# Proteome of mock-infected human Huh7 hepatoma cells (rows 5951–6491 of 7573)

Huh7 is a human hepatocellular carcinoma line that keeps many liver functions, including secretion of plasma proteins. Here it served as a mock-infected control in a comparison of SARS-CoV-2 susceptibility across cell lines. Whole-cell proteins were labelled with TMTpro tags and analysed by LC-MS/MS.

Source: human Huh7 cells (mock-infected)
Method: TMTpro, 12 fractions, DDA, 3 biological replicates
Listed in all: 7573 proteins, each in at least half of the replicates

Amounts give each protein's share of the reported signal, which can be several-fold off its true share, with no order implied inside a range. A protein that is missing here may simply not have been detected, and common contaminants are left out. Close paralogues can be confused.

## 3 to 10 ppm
Aldo-keto reductase family 1 member B10 (AKR1B10); AKT-interacting protein (AKTIP); Mitochondrial 10-formyltetrahydrofolate dehydrogenase (ALDH1L2); Alsin (ALS2); Activating molecule in BECN1-regulated autophagy protein 1 (AMBRA1); Ankyrin repeat domain-containing protein 11 (ANKRD11); Ankyrin repeat domain-containing protein 26 (ANKRD26); Ankyrin repeat domain-containing protein 50 (ANKRD50); AP-1 complex subunit gamma-like 2 (AP1G2); Rho GTPase-activating protein 11A (ARHGAP11A); Rho GTPase-activating protein 19 (ARHGAP19); Protein ARK2N (ARK2N); Aryl hydrocarbon receptor nuclear translocator (ARNT).
cAMP-regulated phosphoprotein 19 (ARPP19); B-cell CLL/lymphoma 9-like protein (BCL9L); Beclin-1 (BECN1); Bromodomain-containing protein 9 (BRD9); UPF0696 protein C11orf68 (C11orf68); Complement C4-A (C4A); Caskin-2 (CASKIN2); Coiled-coil domain-containing protein 138 (CCDC138); Coiled-coil domain-containing protein 69 (CCDC69); Homeobox protein CDX-1 (CDX1); Centromere protein O (CENPO); Centrosomal protein of 290 kDa (CEP290); Charged multivesicular body protein 7 (CHMP7).
Chondroitin sulfate synthase 2 (CHPF); Cytosolic iron-sulfur assembly component 2A (CIAO2A); Dual specificity protein kinase CLK1 (CLK1); Ceruloplasmin (CP); Uncharacterized protein CXorf38 (CXorf38); Cysteine and histidine-rich protein 1 (CYHR1); mRNA-decapping enzyme 1B (DCP1B); Dehydrogenase/reductase SDR family member 11 (DHRS11); DnaJ homolog subfamily C member 12 (DNAJC12); Dystrobrevin beta (DTNB); Transcription factor E2F3 (E2F3); ER degradation-enhancing alpha-mannosidase-like protein 2 (EDEM2); DNA excision repair protein ERCC-1 (ERCC1).
ETS domain-containing transcription factor ERF (ERF); N-acetyltransferase ESCO2 (ESCO2); Exostosin-like 2 (EXTL2); Constitutive coactivator of peroxisome proliferator-activated receptor gamma (FAM120B); Protein FAM234A (FAM234A); Protein FAM76A (FAM76A); Fanconi anemia group A protein (FANCA); F-box/LRR-repeat protein 20 (FBXL20); F-box only protein 9 (FBXO9); Protein fem-1 homolog B (FEM1B); FYVE, RhoGEF and PH domain-containing protein 4 (FGD4); Fructosamine-3-kinase (FN3K); GA-binding protein subunit beta-1 (GABPB1).
Gap junction gamma-1 protein (GJC1); Guanine nucleotide-binding protein subunit alpha-14 (GNA14); G patch domain-containing protein 1 (GPATCH1); G patch domain-containing protein 2 (GPATCH2); GREB1-like protein (GREB1L); Histone H2B type 1-A (H2BC1); Haloacid dehalogenase-like hydrolase domain-containing protein 2 (HDHD2); 3'-5' exoribonuclease HELZ2 (HELZ2); Probable E3 ubiquitin-protein ligase HERC1 (HERC1); SWI/SNF-related matrix-associated actin-dependent regulator of chromatin subfamily E member 1-related (HMG20B); Hyccin (HYCC1); Intraflagellar transport protein 81 homolog (IFT81); Type II inositol 1,4,5-trisphosphate 5-phosphatase (INPP5B).
Junctional adhesion molecule C (JAM3); Transcription factor JunD (JUND); Kelch repeat and BTB domain-containing protein 2 (KBTBD2); Kelch repeat and BTB domain-containing protein 4 (KBTBD4); BTB/POZ domain-containing protein KCTD9 (KCTD9); Lysine-specific demethylase 2B (KDM2B); Putative monooxygenase p33MONOX (KIAA1191); Kelch-like protein 26 (KLHL26); Trans-3-hydroxy-L-proline dehydratase (L3HYPDH); Galectin-related protein (LGALSL); LIX1-like protein (LIX1L); Protein LRATD2 (LRATD2); Leucine-rich repeat and calponin homology domain-containing protein 2 (LRCH2).
Leucine-rich repeats and immunoglobulin-like domains protein 3 (LRIG3); Low-density lipoprotein receptor-related protein 10 (LRP10); Transcription factor MafG (MAFG); Mitogen-activated protein kinase 12 (MAPK12); Serine/threonine-protein kinase greatwall (MASTL); Ubiquitin carboxyl-terminal hydrolase MINDY-3 (MINDY3); Cobalamin trafficking protein CblD (MMADHC); Mitochondrial peptide methionine sulfoxide reductase (MSRA); Phosphatidylinositol-3,5-bisphosphate 3-phosphatase MTMR3 (MTMR3); N-alpha-acetyltransferase 30 (NAA30); Nuclear prelamin A recognition factor (NARF); F-box only protein 50 (NCCRP1); Nuclear receptor coactivator 4 (NCOA4).
NADPH-dependent diflavin oxidoreductase 1 (NDOR1); NADH dehydrogenase [ubiquinone] 1 beta subcomplex subunit 8, mitochondrial (NDUFB8); Nucleoside diphosphate kinase homolog 7 (NME7); Non-structural maintenance of chromosomes element 1 homolog (NSMCE1); Oxysterol-binding protein-related protein 1 (OSBPL1A); Oxysterol-binding protein-related protein 2 (OSBPL2); Pantothenate kinase 2, mitochondrial (PANK2); Programmed cell death protein 7 (PDCD7); cGMP-inhibited 3',5'-cyclic phosphodiesterase 3A (PDE3A); Peroxisomal membrane protein PEX16 (PEX16); 6-phosphofructo-2-kinase/fructose-2,6-bisphosphatase 2 (PFKFB2); E3 ubiquitin-protein ligase Praja-1 (PJA1); E3 ubiquitin-protein ligase Praja-2 (PJA2).
Pleckstrin homology domain-containing family M member 2 (PLEKHM2); Phospholipid scramblase 1 (PLSCR1); Pre-mRNA-splicing factor 18 (PRPF18); Proline/serine-rich coiled-coil protein 1 (PSRC1); tRNA pseudouridine(38/39) synthase (PUS3); R3H domain-containing protein 1 (R3HDM1); Ras-related protein Rab-3A (RAB3A); Cell cycle checkpoint control protein RAD9A (RAD9A); Ras-related protein Rap-2c (RAP2C); Ras association domain-containing protein 7 (RASSF7); Retinol-binding protein 1 (RBP1); RING finger and CHY zinc finger domain-containing protein 1 (RCHY1); Regulator of microtubule dynamics protein 2 (RMDN2).
E3 ubiquitin-protein ligase RNF10 (RNF10); E3 ubiquitin-protein ligase RNF126 (RNF126); E3 ubiquitin-protein ligase RNF138 (RNF138); E3 ubiquitin-protein ligase RNF167 (RNF167); Serine/Arginine-related protein 53 (RSRC1); AP-4 complex accessory subunit RUSC1 (RUSC1); Protein sel-1 homolog 3 (SEL1L3); Thioredoxin reductase-like selenoprotein T (SELENOT); Selenide, water dikinase 2 (SEPHS2); Sideroflexin-5 (SFXN5); Sphingosine-1-phosphate phosphatase 1 (SGPP1); Protein Shroom2 (SHROOM2); Homeobox protein SIX1 (SIX1).
Ski-like protein (SKIL); Mitochondrial coenzyme A transporter SLC25A42 (SLC25A42); Solute carrier family 49 member 4 (SLC49A4); Sodium- and chloride-dependent glycine transporter 1 (SLC6A9); Telomerase-binding protein EST1A (SMG6); Sorting nexin-13 (SNX13); Sorbin and SH3 domain-containing protein 1 (SORBS1); Sulfide:quinone oxidoreductase, mitochondrial (SQOR); Serine/arginine-rich splicing factor 12 (SRSF12); Syntaxin-binding protein 5 (STXBP5); TAF5-like RNA polymerase II p300/CBP-associated factor-associated factor 65 kDa subunit 5L (TAF5L); Antigen peptide transporter 1 (TAP1); V-type proton ATPase 116 kDa subunit a 3 (TCIRG1).
TIMELESS-interacting protein (TIPIN); TLC domain-containing protein 4 (TLCD4); Transmembrane protein 179B (TMEM179B); Transmembrane protein 185B (TMEM185B); Transmembrane protein 9B (TMEM9B); Tumor necrosis factor receptor superfamily member 10B (TNFRSF10B); Trafficking protein particle complex subunit 2B (TRAPPC2B); E3 ubiquitin-protein ligase TRIM41 (TRIM41); Zinc finger transcription factor Trps1 (TRPS1); Tetraspanin-7 (TSPAN7); Tetratricopeptide repeat protein 33 (TTC33); E3 ubiquitin-protein ligase E3D (UBE3D); Protein unc-13 homolog B (UNC13B).
RING finger protein unkempt homolog (UNK); Ubiquitin carboxyl-terminal hydrolase 54 (USP54); Vacuolar protein sorting-associated protein 37A (VPS37A); Actin-binding protein WASF3 (WASF3); Zinc finger and BTB domain-containing protein 48 (ZBTB48); rRNA N(6)-adenosine-methyltransferase ZCCHC4 (ZCCHC4); Zinc finger CCHC domain-containing protein 9 (ZCCHC9); Zinc finger protein ZFPM1 (ZFPM1); Zinc finger protein 286A (ZNF286A); Zinc finger protein 740 (ZNF740); Zinc finger protein 8 (ZNF8); Zinc finger protein 93 (ZNF93); Protein zyg-11 homolog B (ZYG11B).

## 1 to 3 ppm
Alpha-2-macroglobulin-like protein 1 (A2ML1); Tyrosine-protein kinase ABL1 (ABL1); Tyrosine-protein kinase ABL2 (ABL2); Active breakpoint cluster region-related protein (ABR); Peroxisomal acyl-coenzyme A oxidase 2 (ACOX2); Acyl-coenzyme A synthetase ACSM3, mitochondrial (ACSM3); Acetyl-coenzyme A synthetase 2-like, mitochondrial (ACSS1); Actin-like protein 8 (ACTL8).
Alpha-actinin-2 (ACTN2); Zinc finger protein AEBP2 (AEBP2); AF4/FMR2 family member 1 (AFF1); AFG1-like ATPase (AFG1L); Cytosolic carboxypeptidase 1 (AGTPBP1); Aldo-keto reductase family 1 member C3 (AKR1C3); Delta-aminolevulinic acid dehydratase (ALAD); Retinal dehydrogenase 2 (ALDH1A2).
DNA oxidative demethylase ALKBH2 (ALKBH2); Alpha-ketoglutarate-dependent dioxygenase alkB homolog 4 (ALKBH4); Angiomotin-like protein 2 (AMOTL2); Adenine nucleotide translocase lysine N-methyltransferase (ANTKMT); AP-3 complex subunit sigma-2 (AP3S2); Amyloid beta precursor protein binding family B member 1 (APBB1); DNA-(apurinic or apyrimidinic site) endonuclease 2 (APEX2); Cotranscriptional regulator ARB2A (ARB2A).
ADP-ribosylation factor-related protein 1 (ARFRP1); Rho guanine nucleotide exchange factor 5 (ARHGEF5); ADP-ribosylation factor-like protein 13B (ARL13B); Beta-arrestin-2 (ARRB2); Cyclic AMP-dependent transcription factor ATF-6 alpha (ATF6); Autophagy-related protein 101 (ATG101); Polyamine-transporting ATPase 13A3 (ATP13A3); Potassium-transporting ATPase alpha chain 1 (ATP4A).
Beta-1,4-galactosyltransferase 3 (B4GALT3); Protein BANP (BANP); Ubiquitin carboxyl-terminal hydrolase BAP1 (BAP1); Bcl-2-like protein 12 (BCL2L12); B-cell CLL/lymphoma 9 protein (BCL9); Bridging integrator 3 (BIN3); Bone morphogenetic protein receptor type-1A (BMPR1A); Transcription factor IIIB 90 kDa subunit (BRF1).
Fanconi anemia group J protein (BRIP1); Complement C1r subcomponent-like protein (C1RL); Phospholipid transfer protein C2CD2L (C2CD2L); Mitochondrial protein C2orf69 (C2orf69); Bombesin receptor-activated protein C6orf89 (C6orf89); Carbonic anhydrase 5A, mitochondrial (CA5A); Calmodulin-regulated spectrin-associated protein 1 (CAMSAP1); Caspase recruitment domain-containing protein 19 (CARD19).
Zinc finger protein castor homolog 1 (CASZ1); Coiled-coil domain-containing protein 127 (CCDC127); Coiled-coil domain-containing protein 28A (CCDC28A); Coiled-coil domain-containing protein 90B, mitochondrial (CCDC90B); Cyclin-Y (CCNY); C-C chemokine receptor type 6 (CCR6); CD302 antigen (CD302); CD44 antigen (CD44).
Centromere protein M (CENPM); Centrosome-associated protein CEP250 (CEP250); Centrosomal protein of 76 kDa (CEP76); Carboxylesterase 3 (CES3); Coiled-coil-helix-coiled-coil-helix domain-containing protein 5 (CHCHD5); Charged multivesicular body protein 4c (CHMP4C); Chondroitin sulfate glucuronyltransferase (CHPF2); Cyclin-dependent kinases regulatory subunit 2 (CKS2).
Protein CLEC16A (CLEC16A); Citramalyl-CoA lyase, mitochondrial (CLYBL); Procollagen galactosyltransferase 2 (COLGALT2); COMM domain-containing protein 1 (COMMD1); COMM domain-containing protein 5 (COMMD5); COMM domain-containing protein 6 (COMMD6); E3 ubiquitin-protein ligase COP1 (COP1); Protoheme IX farnesyltransferase, mitochondrial (COX10).
Cellular retinoic acid-binding protein 1 (CRABP1); Cellular retinoic acid-binding protein 2 (CRABP2); Cyclic AMP-responsive element-binding protein 1 (CREB1); Cyclic AMP-responsive element-binding protein 3-like protein 2 (CREB3L2); Ciliary rootlet coiled-coil protein 2 (CROCC2); Cryptochrome-2 (CRY2); Very large A-kinase anchor protein (CRYBG3); Di-N-acetylchitobiase (CTBS).
Pro-cathepsin H (CTSH); CUE domain-containing protein 2 (CUEDC2); ATP-dependent DNA helicase DDX11 (DDX11); DENN domain-containing protein 4C (DENND4C); Protein kintoun (DNAAF2); Dynein axonemal heavy chain 10 (DNAH10); DNL-type zinc finger protein (DNLZ); Dynamin-1 (DNM1).
Dynamin-3 (DNM3); Dedicator of cytokinesis protein 9 (DOCK9); Protein downstream neighbor of Son (DONSON); Cytoplasmic dynein 2 intermediate chain 1 (DYNC2I1); Transcription factor E2F6 (E2F6); Transcription factor E4F1 (E4F1); E2F-associated phosphoprotein (EAPP); EEF1A lysine methyltransferase 2 (EEF1AKMT2).
EF-hand domain-containing protein D1 (EFHD1); ETS-related transcription factor Elf-1 (ELF1); ER membrane protein complex subunit 10 (EMC10); Echinoderm microtubule-associated protein-like 3 (EML3); BRCA2-interacting transcriptional repressor EMSY (EMSY); Mitochondrial enolase superfamily member 1 (ENOSF1); Ectonucleoside triphosphate diphosphohydrolase 6 (ENTPD6); Ectonucleoside triphosphate diphosphohydrolase 7 (ENTPD7).
Band 4.1-like protein 1 (EPB41L1); Ephrin type-A receptor 7 (EPHA7); Endoplasmic reticulum aminopeptidase 2 (ERAP2); Glutamate-rich protein 5 (ERICH5); Serine/threonine-protein kinase/endoribonuclease IRE1 (ERN1); Exostosin-1 (EXT1); Protein FAM193A (FAM193A); Uncharacterized protein FAM241A (FAM241A).
Protein FAM50B (FAM50B); Protein FAM89A (FAM89A); Fas-activated serine/threonine kinase (FASTK); FAST kinase domain-containing protein 1, mitochondrial (FASTKD1); Probable fibrosin-1 (FBRS); F-box only protein 30 (FBXO30); F-box only protein 44 (FBXO44); F-box/WD repeat-containing protein 8 (FBXW8).
FHF complex subunit HOOK-interacting protein 1B (FHIP1B); Four and a half LIM domains protein 2 (FHL2); Protein farnesyltransferase subunit beta (FNTB); Forkhead box protein P2 (FOXP2); Folylpolyglutamate synthase, mitochondrial (FPGS); Fibroblast growth factor receptor substrate 2 (FRS2); Tyrosine-protein kinase Fyn (FYN); N-acetylgalactosamine kinase (GALK2).
Transcription factor GATA-6 (GATA6); GATA zinc finger domain-containing protein 1 (GATAD1); Ganglioside-induced differentiation-associated protein 2 (GDAP2); Geranylgeranyl pyrophosphate synthase (GGPS1); Glycerol kinase 5 (GK5); Glycosyltransferase 8 domain-containing protein 1 (GLT8D1); Glycolipid transfer protein domain-containing protein 2 (GLTPD2); GEM-interacting protein (GMIP).
Guanine nucleotide-binding protein G(o) subunit alpha (GNAO1); GON-4-like protein (GON4L); RAB6-interacting golgin (GORAB); Vasculin (GPBP1); GTP-binding protein 2 (GTPBP2); HIG1 domain family member 1A, mitochondrial (HIGD1A); Adenosine 5'-monophosphoramidase HINT3 (HINT3); Holliday junction recognition protein (HJURP).
Homeobox protein Hox-B6 (HOXB6); BLOC-2 complex member HPS5 (HPS5); HCLS1-binding protein 3 (HS1BP3); 11-beta-hydroxysteroid dehydrogenase type 2 (HSD11B2); Heat shock factor protein 2 (HSF2); Checkpoint protein HUS1 (HUS1); Inhibitor of Bruton tyrosine kinase (IBTK); Immediate early response 3-interacting protein 1 (IER3IP1).
Gamma-interferon-inducible lysosomal thiol reductase (IFI30); Intraflagellar transport protein 70B (IFT70B); Innate immunity activator protein (INAVA); Inhibitor of growth protein 2 (ING2); Inositol polyphosphate 1-phosphatase (INPP1); Phosphatidylinositide phosphatase SAC2 (INPP5F); IQ calmodulin-binding motif-containing protein 1 (IQCB1); Junctional cadherin 5-associated protein (JCAD).
Probable JmjC domain-containing histone demethylation protein 2C (JMJD1C); 2-oxoglutarate and iron-dependent oxygenase JMJD4 (JMJD4); E3 ubiquitin-protein ligase KCMF1 (KCMF1); Lysine-specific demethylase 4B (KDM4B); Lysine-specific demethylase 5B (KDM5B); Kinesin-like protein KIF13A (KIF13A); Kelch domain-containing protein 2 (KLHDC2); Kelch-like protein 15 (KLHL15).
Histone-lysine N-methyltransferase 2C (KMT2C); KICSTOR complex protein kaptin (KPTN); Laminin subunit gamma-2 (LAMC2); Lysosomal-associated transmembrane protein 4B (LAPTM4B); tRNA wybutosine-synthesizing protein 4 (LCMT2); Galectin-2 (LGALS2); Lipoyl synthase, mitochondrial (LIAS); Protein lin-54 homolog (LIN54).
Leucine-rich repeat and calponin homology domain-containing protein 1 (LRCH1); Leucine zipper putative tumor suppressor 3 (LZTS3); MAD2L1-binding protein (MAD2L1BP); MAP kinase-activating death domain protein (MADD); Glycoprotein endo-alpha-1,2-mannosidase (MANEA); Mitogen-activated protein kinase kinase kinase 4 (MAP3K4); Mitogen-activated protein kinase 7 (MAPK7); Membrane-bound transcription factor site-1 protease (MBTPS1).
DNA helicase MCM8 (MCM8); Calcium uniporter regulatory subunit MCUb, mitochondrial (MCUB); Mediator of RNA polymerase II transcription subunit 19 (MED19); Ribosome assembly protein METTL17, mitochondrial (METTL17); Histidine protein methyltransferase 1 homolog (METTL18); Sodium-dependent glucose transporter 1 (MFSD4B); Mitoguardin 1 (MIGA1); Protein ENL (MLLT1).
Cyanocobalamin reductase / alkylcobalamin dealkylase (MMACHC); Molybdenum cofactor sulfurase (MOCOS); Molybdopterin synthase catalytic subunit (MOCS2); Large ribosomal subunit protein uL23m (MRPL23); Myocardin-related transcription factor A (MRTFA); Myb/SANT-like DNA-binding domain-containing protein 2 (MSANTD2); Transcription termination factor 1, mitochondrial (MTERF1); Mitochondrial fission regulator 1-like (MTFR1L).
Peptide chain release factor 1, mitochondrial (MTRF1); Protein MTSS 2 (MTSS2); Myosin-binding protein C, fast-type (MYBPC2); Myeloid differentiation primary response protein MyD88 (MYD88); Myb-related transcription factor, partner of profilin (MYPOP); Glutamine-dependent NAD(+) synthetase (NADSYN1); Alpha-N-acetylgalactosaminidase (NAGA); Nicotinate phosphoribosyltransferase (NAPRT).
Nuclear receptor corepressor 2 (NCOR2); Nuclear factor 1 C-type (NFIC); Non-homologous end-joining factor 1 (NHEJ1); NHS-like protein 3 (NHSL3); Neurogenic locus notch homolog protein 3 (NOTCH3); Protein NPAT (NPAT); Atrial natriuretic peptide receptor 2 (NPR2); COUP transcription factor 1 (NR2F1).
COUP transcription factor 2 (NR2F2); Neurensin-2 (NRSN2); Protein FAN (NSMAF); 2'-5'-oligoadenylate synthase 3 (OAS3); Outer dense fiber protein 2 (ODF2); ORM1-like protein 3 (ORMDL3); Transmembrane prolyl 4-hydroxylase (P4HTM); Phosphofurin acidic cluster sorting protein 1 (PACS1).
Paladin (PALD1); PAN2-PAN3 deadenylation complex subunit PAN3 (PAN3); Pantothenate kinase 1 (PANK1); Protocadherin-9 (PCDH9); mRNA (2'-O-methyladenosine-N(6)-)-methyltransferase (PCIF1); Peroxisome assembly protein 12 (PEX12); Prefoldin subunit 5 (PFDN5); Sesquipedalian-1 (PHETA1).
PHD finger protein 12 (PHF12); PHD finger protein 20-like protein 1 (PHF20L1); Phosphatidylinositol 3-kinase regulatory subunit alpha (PIK3R1); 1-phosphatidylinositol 3-phosphate 5-kinase (PIKFYVE); Pleckstrin homology domain-containing family A member 1 (PLEKHA1); Mismatch repair endonuclease PMS2 (PMS2); Paraneoplastic antigen Ma1 (PNMA1); Patatin-like phospholipase domain-containing protein 2 (PNPLA2).
Protein POF1B (POF1B); DNA polymerase epsilon subunit 2 (POLE2); DNA-directed RNA polymerase III subunit RPC10 (POLR3K); POU domain, class 3, transcription factor 3 (POU3F3); Liprin-alpha-3 (PPFIA3); Apoptosis-stimulating of p53 protein 1 (PPP1R13B); Serine/threonine-protein phosphatase 2A catalytic subunit beta isoform (PPP2CB); cAMP-dependent protein kinase type II-beta regulatory subunit (PRKAR2B).
Proline-rich protein 36 (PRR36); Protogenin (PRTG); 6-pyruvoyl tetrahydrobiopterin synthase (PTS); Coiled-coil domain-containing protein R3HCC1L (R3HCC1L); Ras-related protein Rab-39B (RAB39B); Ras-specific guanine nucleotide-releasing factor RalGPS2 (RALGPS2); Ras-related protein Rap-2a (RAP2A); Ras association domain-containing protein 1 (RASSF1).
Retinoblastoma-like protein 1 (RBL1); REST corepressor 2 (RCOR2); RE1-silencing transcription factor (REST); Reticulophagy regulator 2 (RETREG2); DNA-binding protein RFX5 (RFX5); RAB7A-interacting MON1-CCZ1 complex subunit 1 (RIMOC1); Ribonuclease T2 (RNASET2); E3 ubiquitin-protein ligase RNF13 (RNF13).
E3 ubiquitin-protein ligase RNF220 (RNF220); E3 ubiquitin-protein ligase RNF31 (RNF31); RNA-binding region-containing protein 3 (RNPC3); Pseudouridylate synthase RPUSD4, mitochondrial (RPUSD4); Protein SCAI (SCAI); S phase cyclin A-associated protein in the endoplasmic reticulum (SCAPER); Sodium channel modifier 1 (SCNM1); Secernin-3 (SCRN3).
Protein-associating with the carboxyl-terminal domain of ezrin (SCYL3); Syndecan-4 (SDC4); SEC14-like protein 1 (SEC14L1); Selenoprotein K (SELENOK); Sentrin-specific protease 2 (SENP2); SEC14 domain and spectrin repeat-containing protein 1 (SESTD1); Probable helicase senataxin (SETX); SH2B adapter protein 1 (SH2B1).
SH3 and PX domain-containing protein 2A (SH3PXD2A); Signal-induced proliferation-associated protein 1 (SIPA1); NAD-dependent protein deacetylase sirtuin-2 (SIRT2); SKA complex subunit 1 (SKA1); Solute carrier family 12 member 6 (SLC12A6); Sialin (SLC17A5); Mitochondrial basic amino acids transporter (SLC25A29); Mitochondrial glutathione transporter SLC25A40 (SLC25A40).
Sodium-independent sulfate anion transporter (SLC26A11); Zinc transporter ZIP11 (SLC39A11); Mothers against decapentaplegic homolog 3 (SMAD3); E3 ubiquitin-protein ligase SMURF2 (SMURF2); N-lysine methyltransferase SMYD2 (SMYD2); SNARE-associated protein Snapin (SNAPIN); U11/U12 small nuclear ribonucleoprotein 35 kDa protein (SNRNP35); Sorting nexin-11 (SNX11).
Sorting nexin-15 (SNX15); Sorting nexin-24 (SNX24); Sorting nexin-25 (SNX25); Sorting nexin-8 (SNX8); Son of sevenless homolog 1 (SOS1); Transcription factor SOX-13 (SOX13); Transcription factor SOX-5 (SOX5); Kinetochore protein Spc24 (SPC24).
Speckle-type POZ protein (SPOP); Serine/arginine-rich splicing factor 8 (SRSF8); Type 2 lactosamine alpha-2,3-sialyltransferase (ST3GAL6); Suppressor of tumorigenicity 7 protein (ST7); Serine/threonine-protein kinase 16 (STK16); Suppressor of fused homolog (SUFU); Sulfotransferase 1A4 (SULT1A4); Small ubiquitin-related modifier 3 (SUMO3).
Transcription initiation protein SPT3 homolog (SUPT3H); Synaptic vesicle glycoprotein 2A (SV2A); Synaptotagmin-7 (SYT7); Transcriptional adapter 1 (TADA1); Protein TANC1 (TANC1); Threonine--tRNA ligase 2, cytoplasmic (TARS3); TBC1 domain family member 22B (TBC1D22B); TBC domain-containing protein kinase-like protein (TBCK).
TATA box-binding protein-like 1 (TBPL1); T-box transcription factor TBX2 (TBX2); AP-4 complex accessory subunit Tepsin (TEPSIN); Transforming growth factor-beta receptor-associated protein 1 (TGFBRAP1); Thiamine-triphosphatase (THTPA); Tight junction-associated protein 1 (TJAP1); TM2 domain-containing protein 3 (TM2D3); Transmembrane protein 104 (TMEM104).
Transmembrane protein 115 (TMEM115); Transmembrane protein 128 (TMEM128); Transmembrane protein 168 (TMEM168); Transmembrane protein 248 (TMEM248); Tumor necrosis factor receptor superfamily member 10D (TNFRSF10D); Tumor necrosis factor receptor superfamily member 21 (TNFRSF21); Trinucleotide repeat-containing gene 18 protein (TNRC18); Trinucleotide repeat-containing gene 6A protein (TNRC6A).
E3 ubiquitin-protein ligase TRIM38 (TRIM38); TSC22 domain family protein 1 (TSC22D1); Tetratricopeptide repeat protein 31 (TTC31); Speckle targeted PIP5K1A-regulated poly(A) polymerase (TUT1); Terminal uridylyltransferase 7 (TUT7); 2-hydroxyacylsphingosine 1-beta-galactosyltransferase (UGT8); Serine/threonine-protein kinase ULK3 (ULK3); Ubiquitin carboxyl-terminal hydrolase 20 (USP20).
von Hippel-Lindau disease tumor suppressor (VHL); Vacuolar ATPase assembly protein VMA22 (VMA22); Intermembrane lipid transfer protein VPS13D (VPS13D); VPS35 endosomal protein-sorting factor-like (VPS35L); Vacuolar protein sorting-associated protein 54 (VPS54); WASH complex subunit 2C (WASHC2C); WD repeat-containing protein 13 (WDR13); WD repeat domain phosphoinositide-interacting protein 3 (WDR45B).
WD repeat-containing protein 47 (WDR47); WD repeat-containing protein 54 (WDR54); WD repeat-containing protein 62 (WDR62); WD repeat-containing protein 89 (WDR89); Serine/threonine-protein kinase WNK2 (WNK2); Protein YIPF1 (YIPF1); Zinc finger and BTB domain-containing protein 1 (ZBTB1); Zinc finger and BTB domain-containing protein 14 (ZBTB14).
Zinc finger and BTB domain-containing protein 5 (ZBTB5); Zinc finger CCCH domain-containing protein 3 (ZC3H3); Palmitoyltransferase ZDHHC14 (ZDHHC14); Zinc finger FYVE domain-containing protein 26 (ZFYVE26); Zinc fingers and homeoboxes protein 3 (ZHX3); Zinc finger protein 275 (ZNF275); Zinc finger protein 277 (ZNF277); Zinc finger protein 316 (ZNF316).
Zinc finger protein 639 (ZNF639); Zinc finger protein 711 (ZNF711); Zinc finger and SCAN domain-containing protein 29 (ZSCAN29); ZZ-type zinc finger-containing protein 3 (ZZZ3).